== Human plasma metabolites 4 hours after a mixed meal versus fasting, eating-schedule arm DP1 ==

In a randomized crossover trial, healthy adults ate a controlled diet for nine days under an early time-restricted schedule (08:00–14:00) and under a 12-hour schedule (08:00–20:00). Plasma was drawn fasting and 4 hours after a standard mixed meal on day six of each period, and polar metabolites were profiled by targeted HILIC LC-MS. This comparison is within arm DP1, whose schedule is not identified in the source.

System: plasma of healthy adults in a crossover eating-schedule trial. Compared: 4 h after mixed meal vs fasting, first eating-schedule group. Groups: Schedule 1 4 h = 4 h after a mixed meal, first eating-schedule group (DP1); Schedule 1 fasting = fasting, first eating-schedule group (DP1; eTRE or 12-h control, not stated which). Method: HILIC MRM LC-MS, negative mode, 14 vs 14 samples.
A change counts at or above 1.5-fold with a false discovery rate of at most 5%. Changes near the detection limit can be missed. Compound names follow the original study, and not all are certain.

Of 68 compounds tested, none was higher and 4 lower in “Schedule 1 4 h” than in “Schedule 1 fasting”.

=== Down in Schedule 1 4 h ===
molecule	fold_change	same_direction_in	q
Uridine	2.6-fold	14/14	6e-08
Biotin	2.5-fold	14/14	1e-08
Uracil	1.6-fold	13/14	0.02
Xanthine	1.5-fold	13/14	0.01

At 4 hours after the meal, the lower metabolites include the nucleobases uracil and xanthine alongside uridine and biotin. 3-Hydroxybutyrate is no longer among the changes, consistent with ketones recovering as the meal is absorbed.